**Homo sapiens CTH Cystathionine gamma-lyase (entries 1 to 280 of 561)**

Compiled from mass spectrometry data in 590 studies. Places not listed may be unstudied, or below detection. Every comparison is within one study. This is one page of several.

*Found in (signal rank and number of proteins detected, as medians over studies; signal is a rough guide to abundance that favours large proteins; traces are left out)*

* bile	#140 of 2000 (2 studies, 75 to 200)
* H4 neuroglioma cells	#210 of 3500 (1 study)
* primary hepatocytes	#250 of 4900 (3 studies, 220 to 300)
* H441 cells	#400 of 7600 (3 studies, 320 to 1200)
* SCaBER cells	#340 of 5400 (1 study)
* liver	#350 of 4700 (20 studies, middle half 260 to 420)
* KM12SM cells	#420 of 6700 (1 study)
* hepatocytes	#330 of 3500 (7 studies, 260 to 610)
* LM3 cells	#470 of 5300 (1 study)
* hepatocyte-like cells	#510 of 3300 (1 study)
* mammary xenograft tumor (Homo sapiens with Mus musculus)	#850 of 8100 (1 study)
* H4 cells	#730 of 5100 (1 study)
* H460 cells	#870 of 6500 (1 study)
* pancreas	#840 of 4500 (5 studies, 780 to 3600)
* blood	#390 of 950 (1 study)
* BT12 cells	#650 of 2400 (1 study)
* choroid plexus organoids	#1100 of 6300 (1 study)
* H1944 cells	#720 of 2700 (1 study)
* metastatic pancreatic ductal adenocarcinoma tumor	#1200 of 7000 (1 study)
* retinal pigment epithelium	#1200 of 7100 (1 study)
* trophectoderm-like cells	#1400 of 8600 (1 study)
* NCI-H2030 cells	#1200 of 5600 (2 studies, 180 to 2200)
* liver spheroids	#1200 of 5900 (1 study)
* HAP1 cells	#1300 of 7000 (12 studies, middle half 990 to 1900)
* iPSC-derived dopaminergic neurons	#1500 of 8800 (1 study)
* fibroblasts (Homo sapiens with human cytomegalovirus)	#1300 of 6600 (1 study)
* U-87 MG cells	#1400 of 7400 (3 studies, 540 to 3900)
* hepatocyte spheroids	#940 of 3200 (3 studies, 400 to 1200)
* CaOV3 cells	#1200 of 5000 (1 study)
* NCH82 cells	#850 of 2600 (1 study)
* HMy2.C1R cells	#1500 of 7700 (1 study)
* placenta barrier model	#1400 of 7000 (1 study)
* LS180 cells	#1800 of 11000 (1 study)
* iPSC-derived retinal pigment epithelium	#1500 of 7600 (1 study)
* D283 Med cells	#1700 of 9600 (1 study)
* ovarian carcinoma	#1200 of 4400 (1 study)
* PC-3 cells	#1500 of 6900 (7 studies, 1100 to 3800)
* hepatic progenitor cells	#1000 of 3400 (1 study)
* ACH-3P cells	#950 of 2600 (1 study)
* articular chondrocytes	#1600 of 7200 (1 study)
* SKOV3-IP1 cells	#1500 of 6300 (1 study)
* OPM-2 cells	#1700 of 8100 (1 study)
* ABC-1 cells	#1100 of 3300 (1 study)
* 2102Ep cells	#1100 of 3200 (1 study)
* HepaRG cells	#930 of 2300 (2 studies, 660 to 1200)
* PSN1 cells	#1900 of 8900 (1 study)
* 92-1 cells	#1100 of 2900 (1 study)
* iPSC-derived midbrain progenitor cells	#1600 of 6700 (1 study)
* K562 cells	#1600 of 5900 (23 studies, middle half 1100 to 1800)
* HEK293 Flp-In cells	#1900 of 8400 (1 study)
* T2 cells	#1400 of 4700 (1 study)
* ovarian clear cell carcinoma cells	#1600 of 6100 (1 study)
* imBMEP-A cells	#1300 of 3500 (1 study)
* Ramos cells	#1400 of 4500 (5 studies, 870 to 1900)
* GP2d cells	#1700 of 6200 (1 study)
* KM12L4a cells	#1600 of 5600 (1 study)
* HEK293T cells (Homo sapiens with Severe acute respiratory syndrome coronavirus 2)	#1600 of 5200 (1 study)
* Huh7 xenograft tumor (Homo sapiens with Mus musculus)	#1500 of 4400 (1 study)
* K029A cells	#1800 of 6600 (1 study)
* HFFF2 cells (Homo sapiens with Human betaherpesvirus 5)	#1800 of 6800 (1 study)
* SaOS-2 cells	#1600 of 5400 (2 studies, 1300 to 2000)
* induced pluripotent stem cells	#2000 of 7700 (14 studies, middle half 1500 to 3300)
* NUGC cells	#1100 of 2200 (1 study)
* SeAx cells	#1300 of 3500 (1 study)
* kidney	#1300 of 3600 (6 studies, 790 to 2800)
* A549-hACE2 cells	#1900 of 6700 (1 study)
* LNCaP cells	#1800 of 6400 (4 studies, 1400 to 3000)
* intestinal organoid monolayers (Homo sapiens with microbial community)	#1800 of 6300 (1 study)
* MEG-01 cells	#2000 of 7300 (2 studies, 390 to 3600)
* liver microtissues	#840 of 1300 (1 study)
* kidney cortex	#1600 of 4600 (2 studies, 1200 to 1900)
* A673 cells	#1900 of 6300 (1 study)
* HFFF-TERT fibroblasts (Homo sapiens with Human betaherpesvirus 5)	#2100 of 7800 (1 study)
* trophoblast stem cells	#1700 of 5200 (2 studies, 1300 to 2000)
* A549-hACE2 cells (Homo sapiens with Severe acute respiratory syndrome coronavirus 2)	#1900 of 6700 (1 study)
* 293T cells	#1800 of 5400 (2 studies, 630 to 2900)
* cerebral organoids	#1900 of 6500 (6 studies, 720 to 3700)
* lymphoma cell lines	#2300 of 9100 (1 study)
* CD8+ T cells	#1300 of 2900 (1 study)
* LNCaP-abl cells	#1100 of 1900 (1 study)
* HEK293T cells	#1800 of 5300 (41 studies, middle half 1300 to 3000)
* LP-1 cells	#2200 of 8100 (1 study)
* iPSC-derived cardiomyocyte differentiation culture	#1700 of 4400 (1 study)
* cardiac organoids	#2100 of 6600 (1 study)
* iPSC-derived endothelial cells	#2100 of 6700 (1 study)
* KM12C cells	#2100 of 6800 (1 study)
* kidney tubulointerstitium	#2100 of 6800 (1 study)
* U-937 cells	#2000 of 5800 (5 studies, 1800 to 3800)
* HepG2 cells	#2200 of 7200 (14 studies, middle half 1400 to 3000)
* Calu-3 cells (Homo sapiens with Severe acute respiratory syndrome coronavirus 2)	#2300 of 7500 (2 studies, 1400 to 3100)
* mammary epithelial and breast cancer cell lines	#1700 of 4300 (1 study)
* U1 cells (Homo sapiens with Human immunodeficiency virus 1)	#2100 of 6400 (1 study)
* liver metastasis	#2200 of 7000 (1 study)
* exocrine pancreas parenchyma	#2100 of 5900 (1 study)
* SK-MEL-239 cells	#1800 of 4700 (1 study)
* dorsolateral prefrontal cortex	#1400 of 2800 (1 study)
* embryoid bodies	#2300 of 7200 (1 study)
* exocrine pancreas	#2100 of 5800 (2 studies, 1100 to 3100)
* SK-MEL-2 cells	#2200 of 6600 (1 study)
* RMG-1 cells	#1400 of 2500 (1 study)
* jejunal enterocytes	#2200 of 6200 (1 study)
* Capan-2 cells	#2000 of 4900 (1 study)
* HD-MB03 cells	#1800 of 4300 (2 studies, 1500 to 2200)
* MFM223 and MDA-MB-231 cells	#2400 of 6900 (1 study)
* giant cell tumor of bone cells	#2400 of 7000 (1 study)
* iPSC-derived cardiomyocytes	#2300 of 6500 (3 studies, 1700 to 5300)
* ChiPS4 cells	#1800 of 3900 (1 study)
* iPS cells	#1900 of 4300 (3 studies, 1700 to 2000)
* SW1463 cells	#2700 of 8600 (1 study)
* A431/CCKBR cells	#1700 of 3500 (1 study)
* LM2 cells	#2500 of 7400 (1 study)
* iPSC-derived cortical neurons	#2200 of 5500 (2 studies, 1200 to 3100)
* RKO cells	#2300 of 5900 (5 studies, 1400 to 3300)
* AMO-1 cells	#2200 of 5300 (1 study)
* cartilage chondrocytes	#1700 of 3100 (1 study)
* Flp-In 293 cells	#2700 of 7700 (1 study)
* Hs 578T cells	#2300 of 5600 (2 studies, 900 to 3700)
* UMRC-2 cells	#1500 of 2400 (1 study)
* NCI-H929 cells	#2800 of 8500 (1 study)
* HEK293 cells	#2600 of 7000 (32 studies, middle half 2100 to 3700)
* pancreatic islets	#2400 of 5800 (2 studies, 880 to 3800)
* SGBS preadipocytes	#1600 of 2600 (1 study)
* MDA-MB-231 cells	#2300 of 5700 (19 studies, middle half 1900 to 3000)
* LS174T cells	#2200 of 4700 (2 studies, 1400 to 2900)
* midbrain organoids	#1600 of 2500 (1 study)
* NALM-6 cells	#2800 of 8100 (1 study)
* A431 cells	#2800 of 7900 (3 studies, 710 to 4700)
* granulosa cells	#2400 of 5700 (1 study)
* pancreatic duct-like organoids	#2300 of 5000 (2 studies, 2100 to 2400)
* SW1990 cells	#2700 of 7000 (1 study)
* SK-MEL-28 cells	#3300 of 11000 (1 study)
* SK-N-BE(2) cells	#2800 of 7600 (1 study)
* HepAD38 cells	#2200 of 4400 (1 study)
* NT2-D1 cells	#2300 of 4800 (1 study)
* MKN cells	#1500 of 2200 (1 study)
* Huh7 cells (Homo sapiens with SARS coronavirus)	#2600 of 6500 (1 study)
* A549-ACE2 cells	#2400 of 5100 (1 study)
* bone marrow plasma cells	#2600 of 5900 (1 study)
* HT-1080 cells	#3100 of 8900 (1 study)
* double-positive cells	#2500 of 5800 (1 study)
* luminal progenitor cells	#2500 of 5800 (1 study)
* 293T cells (Homo sapiens with Severe acute respiratory syndrome coronavirus 2)	#2900 of 7600 (1 study)
* mesangial cells	#2800 of 6800 (1 study)
* induced hepatocytes	#2600 of 5900 (1 study)
* A549-ACE2 cells (Homo sapiens with Severe acute respiratory syndrome coronavirus 2)	#2400 of 5200 (1 study)
* A-498 cells	#2900 of 7400 (1 study)
* urothelial cells	#2900 of 7500 (1 study)
* ovarian tumor	#2700 of 6400 (1 study)
* IGROV1 cells	#2500 of 5200 (1 study)
* RC-K8 cells	#3100 of 7800 (1 study)
* iPSC-derived neuronal cells	#3100 of 7600 (1 study)
* naive pluripotent stem cells	#2300 of 4300 (1 study)
* Huh7 cells (Homo sapiens with Severe acute respiratory syndrome coronavirus 2)	#3100 of 7600 (1 study)
* olfactory bulb	#2000 of 3300 (1 study)
* PC-3 and PC-3M cells	#1800 of 2600 (1 study)
* DLD-1 cells	#2900 of 6600 (5 studies, 2300 to 4800)
* sperm	#2500 of 5000 (3 studies, 1700 to 3200)
* urothelial cells (Homo sapiens with BK polyomavirus)	#3100 of 7500 (1 study)
* cortical organoids	#2500 of 4900 (2 studies, 2400 to 2500)
* CD8+ CAR-T cells	#2800 of 6400 (1 study)
* neurons	#2700 of 5800 (1 study)
* patient-derived glioblastoma cells	#2300 of 4100 (1 study)
* frontal cortex	#2600 of 5500 (2 studies, 2100 to 3200)
* T cells	#2500 of 4900 (2 studies, 1700 to 3300)
* colon	#2500 of 4800 (3 studies, 2000 to 4300)
* pancreatic cancer cell lines	#2100 of 3500 (1 study)
* LGG275 astrocytoma cells	#2600 of 5300 (1 study)
* MIA PaCa-2 cells	#2800 of 6100 (8 studies, middle half 2400 to 2900)
* HCT116 cells	#2900 of 6300 (21 studies, middle half 2200 to 3700)
* lentoid bodies	#3400 of 8700 (1 study)
* embryonic stem cells	#3100 of 7200 (5 studies, 2400 to 3500)
* neural stem cells	#3400 of 8400 (2 studies, 2900 to 4000)
* SW48 cells	#2200 of 3400 (1 study)
* iPSC-derived astrocytes	#3100 of 6900 (2 studies, 1700 to 4500)
* Huh7 cells (Homo sapiens with MERS coronavirus)	#3100 of 6900 (1 study)
* telencephalic organoids	#2900 of 5900 (1 study)
* iPSC-derived myoblasts	#2800 of 5700 (1 study)
* HaCaT cells (Homo sapiens with Human alphaherpesvirus 1)	#2900 of 5800 (1 study)
* iPSC-derived neurons	#3300 of 7500 (4 studies, 2500 to 5700)
* U2OS cells	#3200 of 7000 (10 studies, middle half 2300 to 3500)
* cultured cancer cells	#3500 of 8300 (1 study)
* SiHa cells (Homo sapiens with Human papillomavirus type 16)	#2400 of 3900 (1 study)
* A375R cells	#2900 of 5600 (1 study)
* NCI-H1975 cells	#3400 of 7900 (1 study)
* jejunal mucosa	#3100 of 6400 (1 study)
* iPSC-derived midbrain dopaminergic neurons	#3200 of 6800 (2 studies, 2400 to 4100)
* intestinal epithelial cell monolayers	#2900 of 5500 (1 study)
* KM12 cells	#2900 of 5500 (2 studies, 1200 to 4600)
* MEL202 R625G-DEG cells	#3500 of 7900 (1 study)
* osteosarcoma cells	#3300 of 7100 (1 study)
* prefrontal cortex	#3700 of 8500 (1 study)
* 2-cell embryo	#3100 of 6100 (1 study)
* AML cells	#3100 of 6200 (2 studies, 2500 to 3700)
* white matter	#3300 of 6900 (1 study)
* AsPC-1 cells	#3300 of 6700 (1 study)
* brainstem	#2500 of 4000 (1 study)
* bone marrow mesenchymal progenitor cells	#2400 of 3500 (1 study)
* bone marrow mesenchymal stem cells	#3500 of 7100 (1 study)
* temporal lobe	#2500 of 3800 (1 study)
* AGS cells	#3000 of 5300 (3 studies, 2400 to 3100)
* cerebellum	#2500 of 3700 (1 study)
* SNU-387 cells	#3300 of 6300 (2 studies, 2000 to 4600)
* differentiated neural progenitor cells	#3200 of 5900 (1 study)
* gastric cancer cell lines	#3600 of 7500 (1 study)
* kidney tubules	#2900 of 5000 (1 study)
* 1321N1 cells	#4300 of 11000 (1 study)
* kidney tubular epithelial cells	#4000 of 9200 (1 study)
* KMS-34 cells	#2900 of 4700 (1 study)
* neural progenitor cells	#3600 of 7300 (3 studies, 2400 to 4400)
* pancreatic tumor	#3900 of 8200 (2 studies, 3800 to 3900)
* cardiac fibroblasts	#2700 of 3900 (1 study)
* aortic smooth muscle cells	#3100 of 5300 (1 study)
* T-ALL cells	#3700 of 7500 (1 study)
* prostate cancer organoids	#3600 of 7100 (1 study)
* HPAF-II cells	#3000 of 4900 (1 study)
* VL-17A cells	#3300 of 6100 (1 study)
* osteoblasts	#3600 of 7100 (1 study)
* hippocampus	#2800 of 4100 (1 study)
* Ewing sarcoma cells	#3700 of 7300 (1 study)
* limbal epithelial stem cells	#2800 of 4100 (1 study)
* JJN-3 cells	#4000 of 8400 (1 study)
* HCT-15 cells	#3400 of 5900 (2 studies, 2400 to 4300)
* bone marrow mesenchymal stromal cells	#3400 of 5800 (1 study)
* Merkel cell carcinoma xenograft tumor (Homo sapiens with Mus musculus)	#4600 of 11000 (1 study)
* TEX cells	#3600 of 6800 (1 study)
* PL-21 cells	#3400 of 5700 (1 study)
* glioblastoma cells	#4100 of 8700 (2 studies, 4000 to 4300)
* A375 cells	#3400 of 6000 (11 studies, middle half 2500 to 4000)
* SUM159PT cells	#3600 of 6400 (3 studies, 1600 to 4800)
* LPS141 cells	#3600 of 6600 (1 study)
* MDA-MB-468 cells	#4200 of 8800 (2 studies, 3200 to 5200)
* pancreatic cancer cells	#3800 of 7000 (2 studies, 3200 to 4300)
* ME-1 cells	#3400 of 5800 (1 study)
* synovial membrane	#3800 of 7000 (1 study)
* cancer cell lines	#3900 of 7300 (1 study)
* cervical squamous cell carcinoma cells	#3600 of 6300 (1 study)
* colorectal adenoma	#3600 of 6300 (2 studies, 2900 to 4300)
* mesenchymal stem cells	#3800 of 6900 (2 studies, 3000 to 4600)
* medulloblastoma	#3800 of 7200 (1 study)
* MOLM-13 cells	#3500 of 5800 (3 studies, 1500 to 3800)
* colorectal tumor	#4100 of 8000 (2 studies, 3700 to 4500)
* OVSAHO cells	#3200 of 5000 (1 study)
* prostate cancer cells	#4500 of 9600 (1 study)
* SH-SY5Y cells	#4400 of 9000 (6 studies, 3900 to 5200)
* QBI-293 cells	#3800 of 7000 (1 study)
* DAOY cells	#3600 of 5900 (2 studies, 2900 to 4200)
* Jurkat cells	#4000 of 7500 (9 studies, middle half 3400 to 4200)
* stem cell-derived cerebral organoids	#3500 of 5600 (1 study)
* T-REx-293 cells	#4400 of 8900 (1 study)
* CD4+ CAR-T cells	#3300 of 5100 (1 study)
* Huh7 cells	#4100 of 7600 (7 studies, 1300 to 6400)
* KURAMOCHI cells	#3400 of 5100 (1 study)
* MV4-11 cells	#4400 of 8400 (2 studies, 3400 to 5400)
* dentate gyrus	#3300 of 4900 (1 study)
* MCF7 cells	#4300 of 8000 (3 studies, 680 to 5000)
* MDA-MB-231-LM2 cells	#3600 of 5600 (1 study)
* VCaP cells	#4100 of 7100 (1 study)
* pancreatic stroma	#3500 of 5300 (1 study)
* HaCaT cells	#4400 of 8400 (3 studies, 2900 to 5100)
* THP-1 macrophages	#4100 of 7100 (1 study)
* OVCAR-8 cells	#3900 of 6300 (2 studies, 3600 to 4100)
* THP-1 macrophages (Homo sapiens with Vaccinia virus)	#4100 of 7200 (1 study)
* A2780 cells	#4200 of 7600 (2 studies, 3900 to 4500)
* breast	#4200 of 7300 (1 study)
* hESC-derived organoids	#4200 of 7200 (1 study)
* brain	#3500 of 5100 (1 study)
* colon goblet cells	#4100 of 6800 (1 study)
* MAST109 cells	#4700 of 8700 (1 study)
* HFFF2 cells	#4100 of 6700 (1 study)
* cholangiocytes	#4300 of 7500 (1 study)
* iPSC-derived astrocytes (Homo sapiens with JC polyomavirus)	#4400 of 7600 (1 study)
* HFFF-TERT fibroblasts (Homo sapiens with human cytomegalovirus)	#3900 of 5800 (1 study)
* HPAC cells	#4000 of 6100 (1 study)
* HEL92.1.7 cells	#3900 of 5800 (1 study)
* KCNR cells	#4800 of 8700 (1 study)
* OECM-1 cells	#4200 of 6700 (1 study)
* NCI-H1568 cells	#4400 of 7200 (1 study)
* A549 cells	#4500 of 7500 (6 studies, 2600 to 6100)
* colon organoids	#4500 of 7400 (1 study)
* PANC-1 cells	#4700 of 8200 (2 studies)